## Val-Arg

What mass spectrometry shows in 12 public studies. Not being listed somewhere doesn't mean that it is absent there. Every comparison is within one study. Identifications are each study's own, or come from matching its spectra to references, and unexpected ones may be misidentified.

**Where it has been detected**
- cultured cells (Eggerthella lenta); 1 study
- cultured cells (Fusobacterium nucleatum); 1 study
- liver (Homo sapiens); 1 study
- jejunum lumen (Homo sapiens); 1 study
- blood serum (Homo sapiens); 1 study
- blood plasma (Homo sapiens); 1 study
- A549 cells (Homo sapiens); 1 study
- A549 cells (Homo sapiens with Rickettsia parkeri); 1 study
- liver (Mus musculus); 1 study
- cecal contents (Mus musculus); 1 study
- cecal contents (Mus musculus with Eggerthella lenta); 1 study
- large intestine contents (Mus musculus); 1 study
- large intestine contents (Mus musculus with Eggerthella lenta); 1 study
- small intestine contents (Mus musculus); 1 study
- small intestine contents (Mus musculus with Eggerthella lenta); 1 study
- cultured cells (Trypanosoma brucei brucei); 1 study
- cultured cells (Veillonella parvula); 1 study
- small intestine lumen (microbial community with Homo sapiens); 1 study
- stool (microbial community with Homo sapiens); 1 study
- feces (microbial community with Homo sapiens); 1 study

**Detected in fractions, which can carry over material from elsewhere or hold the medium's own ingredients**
- cultured cells, culture medium (Eggerthella lenta); 1 study
- cultured cells, culture medium (Veillonella parvula); 1 study

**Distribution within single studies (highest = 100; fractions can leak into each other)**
- Mus musculus: midbrain 100, pons 85, medulla 83, hypothalamus 80, down to olfactory bulb 26

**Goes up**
- cultured bloodstream-form Trypanosoma brucei brucei strain 427 cells | MIPS15 (1 µM, 5 h) vs DMSO | 2.5× (n=4)

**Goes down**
- culture supernatant of Eggerthella lenta in defined EDM1 medium | AB8n2 culture vs uninoculated medium, both with 0 mM acetate at 50 h | 100× (n=3)
- culture supernatant of Eggerthella lenta in defined EDM1 medium | 10 mM acetate vs 0 mM acetate in DSM 2243 cultures at 50 h | 28× (n=3)
- anaerobic liquid cultures of Eggerthella lenta (cells and medium) | 48 h vs 6 h of growth in CHG-R medium | 2.6× (n=3)
- anaerobic liquid cultures of Eggerthella lenta (cells and medium) | 48 h vs 6 h of growth in Gifu-R medium | 19× (n=3)
- anaerobic liquid cultures of Eggerthella lenta (cells and medium) | 48 h vs 6 h of growth in Mega-R medium | 3.5× (n=3)
- anaerobic liquid cultures of Fusobacterium nucleatum (cells and medium) | 48 h vs 6 h of growth in CHG medium | 9.7× (n=3); this study has 2 more such comparisons

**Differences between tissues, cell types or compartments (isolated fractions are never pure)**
- Mus musculus | cerebellum vs cerebral cortex, both 16 weeks old | 2.5× higher (n=16)